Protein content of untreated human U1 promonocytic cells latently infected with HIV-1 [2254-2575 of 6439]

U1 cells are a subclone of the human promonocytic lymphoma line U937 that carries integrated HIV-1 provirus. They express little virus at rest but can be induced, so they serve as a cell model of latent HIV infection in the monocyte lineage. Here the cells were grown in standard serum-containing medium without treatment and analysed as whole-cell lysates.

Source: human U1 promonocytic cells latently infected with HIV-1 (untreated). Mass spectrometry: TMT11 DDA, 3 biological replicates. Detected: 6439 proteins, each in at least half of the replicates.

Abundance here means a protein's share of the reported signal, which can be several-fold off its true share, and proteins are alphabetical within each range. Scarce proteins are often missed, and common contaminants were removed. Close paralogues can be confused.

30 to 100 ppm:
AAAS (Aladin) [Q9NRG9]; AACS (Acetoacetyl-CoA synthetase) [Q86V21]; AAGAB (Alpha- and gamma-adaptin-binding protein p34) [Q6PD74]; AAK1 (AP2-associated protein kinase 1) [Q2M2I8]; AATF (Protein AATF) [Q9NY61]; ABCF3 (ATP-binding cassette sub-family F member 3) [Q9NUQ8]; ACADSB (Short/branched chain specific acyl-CoA dehydrogenase, mitochondrial) [P45954]; ACBD3 (Golgi resident protein GCP60) [Q9H3P7]; ACSF3 (Malonate--CoA ligase ACSF3, mitochondrial) [Q4G176]; ADGRE5 (Adhesion G protein-coupled receptor E5) [P48960]; ADO (2-aminoethanethiol dioxygenase) [Q96SZ5]; AGK (Acylglycerol kinase, mitochondrial) [Q53H12]; AGPAT5 (1-acyl-sn-glycerol-3-phosphate acyltransferase epsilon) [Q9NUQ2]; AKAP1 (A-kinase anchor protein 1, mitochondrial) [Q92667]; AKAP17A (A-kinase anchor protein 17A) [Q02040]; AKAP8L (A-kinase anchor protein 8-like) [Q9ULX6]; ALDH6A1 (Methylmalonate-semialdehyde/malonate-semialdehyde dehydrogenase [acylating], mitochondrial) [Q02252]; ANKMY2 (Ankyrin repeat and MYND domain-containing protein 2) [Q8IV38].
ANKRD44 (Serine/threonine-protein phosphatase 6 regulatory ankyrin repeat subunit B) [Q8N8A2]; AP2A2 (AP-2 complex subunit alpha-2) [O94973]; AP3S1 (AP-3 complex subunit sigma-1) [Q92572]; ARF5 (ADP-ribosylation factor 5) [P84085]; ARFGEF1 (Brefeldin A-inhibited guanine nucleotide-exchange protein 1) [Q9Y6D6]; ARFIP1 (Arfaptin-1) [P53367]; ARG1 (Arginase-1) [P05089]; ARID1B (AT-rich interactive domain-containing protein 1B) [Q8NFD5]; ARL6IP4 (ADP-ribosylation factor-like protein 6-interacting protein 4) [Q66PJ3]; ASDURF (ASNSD1 upstream open reading frame protein) [L0R819]; ASH2L (Set1/Ash2 histone methyltransferase complex subunit ASH2) [Q9UBL3]; ASPSCR1 (Tether containing UBX domain for GLUT4) [Q9BZE9]; ATM (Serine-protein kinase ATM) [Q13315]; ATP5F1E (ATP synthase F(1) complex subunit epsilon, mitochondrial) [P56381]; ATP6V1D (V-type proton ATPase subunit D) [Q9Y5K8]; BCAT1 (Branched-chain-amino-acid aminotransferase, cytosolic) [P54687]; BCKDHA (2-oxoisovalerate dehydrogenase subunit alpha, mitochondrial) [P12694]; BICD2 (Protein bicaudal D homolog 2) [Q8TD16].
BID (BH3-interacting domain death agonist) [P55957]; CAST (Calpastatin) [P20810]; CCDC51 (Mitochondrial potassium channel) [Q96ER9]; CCDC93 (Coiled-coil domain-containing protein 93) [Q567U6]; CCZ1B (Vacuolar fusion protein CCZ1 homolog B) [P86790]; CD93 (Complement component C1q receptor) [Q9NPY3]; CDK2AP2 (Cyclin-dependent kinase 2-associated protein 2) [O75956]; CEBPA (CCAAT/enhancer-binding protein alpha) [P49715]; CETN2 (Centrin-2) [P41208]; CFDP1 (Craniofacial development protein 1) [Q9UEE9]; CHD1 (Chromodomain-helicase-DNA-binding protein 1) [O14646]; CHEK2 (Serine/threonine-protein kinase Chk2) [O96017]; CHMP1B (Charged multivesicular body protein 1b) [Q7LBR1]; CHMP4A (Charged multivesicular body protein 4a) [Q9BY43]; CHUK (Inhibitor of nuclear factor kappa-B kinase subunit alpha) [O15111]; COPS7B (COP9 signalosome complex subunit 7b) [Q9H9Q2]; CORO1B (Coronin-1B) [Q9BR76]; COX15 (Heme A synthase COX15) [Q7KZN9].
COX7C (Cytochrome c oxidase subunit 7C, mitochondrial) [P15954]; CPD (Carboxypeptidase D) [O75976]; CPPED1 (Serine/threonine-protein phosphatase CPPED1) [Q9BRF8]; CPVL (Probable serine carboxypeptidase CPVL) [Q9H3G5]; CRTAP (Cartilage-associated protein) [O75718]; CSNK1A1 (Casein kinase I isoform alpha) [P48729]; CTBP1 (C-terminal-binding protein 1) [Q13363]; DAP (Death-associated protein 1) [P51397]; DCP1A (mRNA-decapping enzyme 1A) [Q9NPI6]; DCTD (Deoxycytidylate deaminase) [P32321]; DDI2 (Protein DDI1 homolog 2) [Q5TDH0]; DDX55 (ATP-dependent RNA helicase DDX55) [Q8NHQ9]; DIMT1 (Dimethyladenosine transferase) [Q9UNQ2]; DIP2B (Disco-interacting protein 2 homolog B) [Q9P265]; DNPEP (Aspartyl aminopeptidase) [Q9ULA0]; DNPH1 (5-hydroxymethyl-dUMP N-hydrolase) [O43598]; DOK3 (Docking protein 3) [Q7L591]; DPF2 (Zinc finger protein ubi-d4) [Q92785].
DSTN (Destrin) [P60981]; DUSP23 (Dual specificity protein phosphatase 23) [Q9BVJ7]; DUSP3 (Dual specificity protein phosphatase 3) [P51452]; EIF4A2 (Eukaryotic initiation factor 4A-II) [Q14240]; EML2 (Echinoderm microtubule-associated protein-like 2) [O95834]; EPB41 (Protein 4.1) [P11171]; EPN1 (Epsin-1) [Q9Y6I3]; EXOC7 (Exocyst complex component 7) [Q9UPT5]; EXOSC2 (Exosome complex component RRP4) [Q13868]; EXOSC9 (Exosome complex component RRP45) [Q06265]; FADS2 (Acyl-CoA 6-desaturase) [O95864]; FAF2 (FAS-associated factor 2) [Q96CS3]; FAHD2A (Oxaloacetate tautomerase FAHD2A, mitochondrial) [Q96GK7]; FAM98A (Protein FAM98A) [Q8NCA5]; FANCD2 (Fanconi anemia group D2 protein) [Q9BXW9]; FDX1 (Adrenodoxin, mitochondrial) [P10109]; FERMT1 (Fermitin family homolog 1) [Q9BQL6]; FIS1 (Mitochondrial fission 1 protein) [Q9Y3D6].
FKBP15 (FK506-binding protein 15) [Q5T1M5]; FKBP1A (Peptidyl-prolyl cis-trans isomerase FKBP1A) [P62942]; FN3KRP (Ketosamine-3-kinase) [Q9HA64]; GALNT2 (Polypeptide N-acetylgalactosaminyltransferase 2) [Q10471]; GATD3B (Glutamine amidotransferase-like class 1 domain-containing protein 3B, mitochondrial) [A0A0B4J2D5]; GCLM (Glutamate--cysteine ligase regulatory subunit) [P48507]; GGA1 (ADP-ribosylation factor-binding protein GGA1) [Q9UJY5]; GINS4 (DNA replication complex GINS protein SLD5) [Q9BRT9]; GLRX5 (Glutaredoxin-related protein 5, mitochondrial) [Q86SX6]; GLYR1 (Cytokine-like nuclear factor N-PAC) [Q49A26]; GMPPB (Mannose-1-phosphate guanylyltransferase catalytic subunit beta) [Q9Y5P6]; GNA13 (Guanine nucleotide-binding protein subunit alpha-13) [Q14344]; GNB2 (Guanine nucleotide-binding protein G(I)/G(S)/G(T) subunit beta-2) [P62879]; GNL1 (Guanine nucleotide-binding protein-like 1) [P36915]; GNPAT (Dihydroxyacetone phosphate acyltransferase) [O15228]; GPATCH4 (G patch domain-containing protein 4) [Q5T3I0]; GRN (Progranulin) [P28799]; GSK3B (Glycogen synthase kinase-3 beta) [P49841].
GSN (Gelsolin) [P06396]; GTF2B (Transcription initiation factor IIB) [Q00403]; GTF2E1 (General transcription factor IIE subunit 1) [P29083]; GTF3C5 (General transcription factor 3C polypeptide 5) [Q9Y5Q8]; GTSF1 (Gametocyte-specific factor 1) [Q8WW33]; HACL1 (2-hydroxyacyl-CoA lyase 1) [Q9UJ83]; HMGN4 (High mobility group nucleosome-binding domain-containing protein 4) [O00479]; HS1BP3 (HCLS1-binding protein 3) [Q53T59]; IDH3G (Isocitrate dehydrogenase [NAD] subunit gamma, mitochondrial) [P51553]; IKBKB (Inhibitor of nuclear factor kappa-B kinase subunit beta) [O14920]; INTS1 (Integrator complex subunit 1) [Q8N201]; INTS10 (Integrator complex subunit 10) [Q9NVR2]; IPO11 (Importin-11) [Q9UI26]; ISOC1 (Isochorismatase domain-containing protein 1) [Q96CN7]; ITGAM (Integrin alpha-M) [P11215]; ITPA (Inosine triphosphate pyrophosphatase) [Q9BY32]; JUNB (Transcription factor JunB) [P17275]; KEAP1 (Kelch-like ECH-associated protein 1) [Q14145].
KIF14 (Kinesin-like protein KIF14) [Q15058]; KNTC1 (Kinetochore-associated protein 1) [P50748]; KPNA4 (Importin subunit alpha-3) [O00629]; KPNA6 (Importin subunit alpha-7) [O60684]; LARP4B (La-related protein 4B) [Q92615]; LAS1L (Ribosomal biogenesis protein LAS1L) [Q9Y4W2]; LDAH (Lipid droplet-associated hydrolase) [Q9H6V9]; LGALS3 (Galectin-3) [P17931]; LSM14A (Protein LSM14 homolog A) [Q8ND56]; MAK16 (Protein MAK16 homolog) [Q9BXY0]; MAP7D3 (MAP7 domain-containing protein 3) [Q8IWC1]; MARS2 (Methionine--tRNA ligase, mitochondrial) [Q96GW9]; MCCC1 (Methylcrotonoyl-CoA carboxylase subunit alpha, mitochondrial) [Q96RQ3]; MEPCE (7SK snRNA methylphosphate capping enzyme) [Q7L2J0]; METTL13 (eEF1A lysine and N-terminal methyltransferase) [Q8N6R0]; MIPEP (Mitochondrial intermediate peptidase) [Q99797]; MIS18A (Protein Mis18-alpha) [Q9NYP9]; MLKL (Mixed lineage kinase domain-like protein) [Q8NB16].
MMUT (Methylmalonyl-CoA mutase, mitochondrial) [P22033]; MOB1B (MOB kinase activator 1B) [Q7L9L4]; MOB4 (MOB-like protein phocein) [Q9Y3A3]; MORC3 (MORC family CW-type zinc finger protein 3) [Q14149]; MOV10 (Helicase MOV-10) [Q9HCE1]; MRPL44 (Large ribosomal subunit protein mL44) [Q9H9J2]; MRPL9 (Large ribosomal subunit protein bL9m) [Q9BYD2]; MRPS2 (Small ribosomal subunit protein uS2m) [Q9Y399]; MRPS23 (Small ribosomal subunit protein mS23) [Q9Y3D9]; MRPS26 (Small ribosomal subunit protein mS26) [Q9BYN8]; MRPS35 (Small ribosomal subunit protein mS35) [P82673]; MRPS9 (Small ribosomal subunit protein uS9m) [P82933]; MTCH2 (Mitochondrial carrier homolog 2) [Q9Y6C9]; MTX1 (Metaxin-1) [Q13505]; MVD (Diphosphomevalonate decarboxylase) [P53602]; MX2 (Interferon-induced GTP-binding protein Mx2) [P20592]; MYG1 (MYG1 exonuclease) [Q9HB07]; MYH14 (Myosin-14) [Q7Z406].
NAGK (N-acetyl-D-glucosamine kinase) [Q9UJ70]; NARS2 (Asparaginyl-tRNA synthetase) [Q96I59]; NBN (Nibrin) [O60934]; NCBP3 (Nuclear cap-binding protein subunit 3) [Q53F19]; NCDN (Neurochondrin) [Q9UBB6]; NDRG3 (Protein NDRG3) [Q9UGV2]; NDUFA2 (NADH dehydrogenase [ubiquinone] 1 alpha subcomplex subunit 2) [O43678]; NDUFA5 (NADH dehydrogenase [ubiquinone] 1 alpha subcomplex subunit 5) [Q16718]; NDUFA8 (NADH dehydrogenase [ubiquinone] 1 alpha subcomplex subunit 8) [P51970]; NDUFAF4 (NADH dehydrogenase [ubiquinone] 1 alpha subcomplex assembly factor 4) [Q9P032]; NDUFV2 (NADH dehydrogenase [ubiquinone] flavoprotein 2, mitochondrial) [P19404]; NIPSNAP1 (Protein NipSnap homolog 1) [Q9BPW8]; NLE1 (Notchless protein homolog 1) [Q9NVX2]; NRBP1 (Nuclear receptor-binding protein) [Q9UHY1]; NSD2 (Histone-lysine N-methyltransferase NSD2) [O96028]; NSUN5 (28S rRNA (cytosine-C(5))-methyltransferase) [Q96P11]; NTPCR (Cancer-related nucleoside-triphosphatase) [Q9BSD7]; NUDCD2 (NudC domain-containing protein 2) [Q8WVJ2].
NUDT3 (Diphosphoinositol polyphosphate phosphohydrolase 1) [O95989]; NUF2 (Kinetochore protein Nuf2) [Q9BZD4]; NUP58 (Nucleoporin p58/p45) [Q9BVL2]; NVL (Nuclear valosin-containing protein-like) [O15381]; OBI1 (ORC ubiquitin ligase 1) [Q5W0B1]; OCIAD1 (OCIA domain-containing protein 1) [Q9NX40]; OGFOD1 (Prolyl 3-hydroxylase OGFOD1) [Q8N543]; ORC3 (Origin recognition complex subunit 3) [Q9UBD5]; PACSIN3 (Protein kinase C and casein kinase substrate in neurons protein 3) [Q9UKS6]; PAIP1 (Polyadenylate-binding protein-interacting protein 1) [Q9H074]; PAK1IP1 (p21-activated protein kinase-interacting protein 1) [Q9NWT1]; PALS2 (Protein PALS2) [Q9NZW5]; PAM16 (Mitochondrial import inner membrane translocase subunit TIM16) [Q9Y3D7]; PANK4 (4'-phosphopantetheine phosphatase) [Q9NVE7]; PARN (Poly(A)-specific ribonuclease PARN) [O95453]; PARVG (Gamma-parvin) [Q9HBI0]; PATL1 (Protein PAT1 homolog 1) [Q86TB9]; PAXBP1 (PAX3- and PAX7-binding protein 1) [Q9Y5B6].
PDLIM5 (PDZ and LIM domain protein 5) [Q96HC4]; PEX14 (Peroxisomal membrane protein PEX14) [O75381]; PGRMC1 (Membrane-associated progesterone receptor component 1) [O00264]; PIK3AP1 (Phosphoinositide 3-kinase adapter protein 1) [Q6ZUJ8]; PLCG1 (1-phosphatidylinositol 4,5-bisphosphate phosphodiesterase gamma-1) [P19174]; PODXL (Podocalyxin) [O00592]; POGLUT3 (Protein O-glucosyltransferase 3) [Q7Z4H8]; POGZ (Pogo transposable element with ZNF domain) [Q7Z3K3]; POLE (DNA polymerase epsilon catalytic subunit A) [Q07864]; POLR1C (DNA-directed RNA polymerases I and III subunit RPAC1) [O15160]; POLR3A (DNA-directed RNA polymerase III subunit RPC1) [O14802]; POLR3B (DNA-directed RNA polymerase III subunit RPC2) [Q9NW08]; POTEJ (POTE ankyrin domain family member J) [P0CG39]; PPAN (Suppressor of SWI4 1 homolog) [Q9NQ55]; PPM1F (Protein phosphatase 1F) [P49593]; PPP1R10 (Serine/threonine-protein phosphatase 1 regulatory subunit 10) [Q96QC0]; PPP1R7 (Protein phosphatase 1 regulatory subunit 7) [Q15435]; PPP4C (Serine/threonine-protein phosphatase 4 catalytic subunit) [P60510].
PRC1 (Protein regulator of cytokinesis 1) [O43663]; PRKAA1 (5'-AMP-activated protein kinase catalytic subunit alpha-1) [Q13131]; PRKAG1 (5'-AMP-activated protein kinase subunit gamma-1) [P54619]; PRMT3 (Protein arginine N-methyltransferase 3) [O60678]; PRPF38A (Pre-mRNA-splicing factor 38A) [Q8NAV1]; PRPF39 (Pre-mRNA-processing factor 39) [Q86UA1]; PRPSAP1 (Phosphoribosyl pyrophosphate synthase-associated protein 1) [Q14558]; PRPSAP2 (Phosphoribosyl pyrophosphate synthase-associated protein 2) [O60256]; PRTN3 (Myeloblastin) [P24158]; PSMF1 (Proteasome inhibitor PI31 subunit) [Q92530]; PSPH (Phosphoserine phosphatase) [P78330]; PTGES2 (Prostaglandin E synthase 2) [Q9H7Z7]; PTGS1 (Prostaglandin G/H synthase 1) [P23219]; PTMS (Parathymosin) [P20962]; PTPN7 (Tyrosine-protein phosphatase non-receptor type 7) [P35236]; PTRHD1 (Putative peptidyl-tRNA hydrolase PTRHD1) [Q6GMV3]; PUM3 (Pumilio homolog 3) [Q15397]; PXK (PX domain-containing protein kinase-like protein) [Q7Z7A4].
QDPR (Dihydropteridine reductase) [P09417]; QNG1 (Queuosine 5'-phosphate N-glycosylase/hydrolase) [Q5T6V5]; QTRT2 (Queuine tRNA-ribosyltransferase accessory subunit 2) [Q9H974]; RABEP2 (Rab GTPase-binding effector protein 2) [Q9H5N1]; RABGGTA (Geranylgeranyl transferase type-2 subunit alpha) [Q92696]; RAD18 (E3 ubiquitin-protein ligase RAD18) [Q9NS91]; RAD23A (UV excision repair protein RAD23 homolog A) [P54725]; RANBP3 (Ran-binding protein 3) [Q9H6Z4]; RASA1 (Ras GTPase-activating protein 1) [P20936]; RBBP5 (Retinoblastoma-binding protein 5) [Q15291]; RBM19 (Probable RNA-binding protein 19) [Q9Y4C8]; RBM42 (RNA-binding protein 42) [Q9BTD8]; RER1 (Protein RER1) [O15258]; RMDN1 (Regulator of microtubule dynamics protein 1) [Q96DB5]; RPA3 (Replication protein A 14 kDa subunit) [P35244]; RPP30 (Ribonuclease P protein subunit p30) [P78346]; RSRC2 (Arginine/serine-rich coiled-coil protein 2) [Q7L4I2]; SAAL1 (Protein SAAL1) [Q96ER3].
SAP30BP (SAP30-binding protein) [Q9UHR5]; SARS2 (Serine--tRNA ligase, mitochondrial) [Q9NP81]; SASH3 (SAM and SH3 domain-containing protein 3) [O75995]; SDAD1 (Protein SDA1 homolog) [Q9NVU7]; SEC62 (Translocation protein SEC62) [Q99442]; SERPINB6 (Serpin B6) [P35237]; SF3B5 (Splicing factor 3B subunit 5) [Q9BWJ5]; SHC1 (SHC-transforming protein 1) [P29353]; SHCBP1 (SHC SH2 domain-binding protein 1) [Q8NEM2]; SIPA1 (Signal-induced proliferation-associated protein 1) [Q96FS4]; SLBP (Histone RNA hairpin-binding protein) [Q14493]; SLC25A19 (Mitochondrial thiamine pyrophosphate carrier) [Q9HC21]; SLC43A3 (Equilibrative nucleobase transporter 1) [Q8NBI5]; SMAP2 (Stromal membrane-associated protein 2) [Q8WU79]; SMC5 (Structural maintenance of chromosomes protein 5) [Q8IY18]; SMC6 (Structural maintenance of chromosomes protein 6) [Q96SB8]; SNF8 (Vacuolar-sorting protein SNF8) [Q96H20]; SNRPD1 (Small nuclear ribonucleoprotein Sm D1) [P62314].
SORL1 (Sortilin-related receptor) [Q92673]; STAT6 (Signal transducer and activator of transcription 6) [P42226]; STAU1 (Double-stranded RNA-binding protein Staufen homolog 1) [O95793]; STIM1 (Stromal interaction molecule 1) [Q13586]; STUB1 (E3 ubiquitin-protein ligase CHIP) [Q9UNE7]; STX4 (Syntaxin-4) [Q12846]; STX7 (Syntaxin-7) [O15400]; SUMF2 (Inactive C-alpha-formylglycine-generating enzyme 2) [Q8NBJ7]; SUMO3 (Small ubiquitin-related modifier 3) [P55854]; SUPV3L1 (ATP-dependent RNA helicase SUPV3L1, mitochondrial) [Q8IYB8]; SYNE2 (Nesprin-2) [Q8WXH0]; TBXAS1 (Thromboxane-A synthase) [P24557]; TGFB1 (Transforming growth factor beta-1 proprotein) [P01137]; THOC7 (THO complex subunit 7) [Q6I9Y2]; THUMPD3 (tRNA (guanine(6)-N(2))-methyltransferase THUMP3) [Q9BV44]; THYN1 (Thymocyte nuclear protein 1) [Q9P016]; TIMM10 (Mitochondrial import inner membrane translocase subunit Tim10) [P62072]; TIMM13 (Mitochondrial import inner membrane translocase subunit Tim13) [Q9Y5L4].
TK1 (Thymidine kinase, cytosolic) [P04183]; TLE3 (Transducin-like enhancer protein 3) [Q04726]; TM9SF2 (Transmembrane 9 superfamily member 2) [Q99805]; TOE1 (Target of EGR1 protein 1) [Q96GM8]; TOMM22 (Mitochondrial import receptor subunit TOM22 homolog) [Q9NS69]; TOPBP1 (DNA topoisomerase 2-binding protein 1) [Q92547]; TRAPPC8 (Trafficking protein particle complex subunit 8) [Q9Y2L5]; TRIM21 (E3 ubiquitin-protein ligase TRIM21) [P19474]; TRIM56 (E3 ubiquitin-protein ligase TRIM56) [Q9BRZ2]; TSC22D4 (TSC22 domain family protein 4) [Q9Y3Q8]; TSG101 (Tumor susceptibility gene 101 protein) [Q99816]; TTF2 (Transcription termination factor 2) [Q9UNY4]; TUBA1C (Tubulin alpha-1C chain) [Q9BQE3]; TUBB4B (Tubulin beta-4B chain) [P68371]; TXNRD2 (Thioredoxin reductase 2, mitochondrial) [Q9NNW7]; UAP1L1 (UDP-N-acetylhexosamine pyrophosphorylase-like protein 1) [Q3KQV9]; UBE2G2 (Ubiquitin-conjugating enzyme E2 G2) [P60604]; UBE2S (Ubiquitin-conjugating enzyme E2 S) [Q16763].
UBL5 (Ubiquitin-like protein 5) [Q9BZL1]; UBLCP1 (Ubiquitin-like domain-containing CTD phosphatase 1) [Q8WVY7]; UBXN7 (UBX domain-containing protein 7) [O94888]; UPF2 (Regulator of nonsense transcripts 2) [Q9HAU5]; UQCRH (Cytochrome b-c1 complex subunit 6, mitochondrial) [P07919]; UROD (Uroporphyrinogen decarboxylase) [P06132]; VIRMA (Protein virilizer homolog) [Q69YN4]; VPS11 (Vacuolar protein sorting-associated protein 11 homolog) [Q9H270]; WDR11 (WD repeat-containing protein 11) [Q9BZH6]; WDR70 (WD repeat-containing protein 70) [Q9NW82]; WDR74 (WD repeat-containing protein 74) [Q6RFH5]; YTHDC2 (3'-5' RNA helicase YTHDC2) [Q9H6S0]; YTHDF1 (YTH domain-containing family protein 1) [Q9BYJ9]; ZC3H13 (Zinc finger CCCH domain-containing protein 13) [Q5T200]; ZNF512 (Zinc finger protein 512) [Q96ME7]; ZNF706 (Zinc finger protein 706) [Q9Y5V0].